Title: SOS1 – SOS Ras/Rac guanine nucleotide exchange factor 1, Sus scrofa

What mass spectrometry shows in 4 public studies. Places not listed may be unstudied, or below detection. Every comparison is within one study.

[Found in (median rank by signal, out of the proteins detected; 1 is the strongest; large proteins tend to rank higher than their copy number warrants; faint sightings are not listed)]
- pituitary gland: #1900 of 6400 (1 study)
- anterior pituitary cells: #3500 of 6400 (1 study)
- pancreatic ductal organoids: #4600 of 8300 (1 study)

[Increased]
- longissimus dorsi muscle of large-body Lijiang pigs; 6 months vs 0 months old, large-body Lijiang pigs: 3.2× (n=3)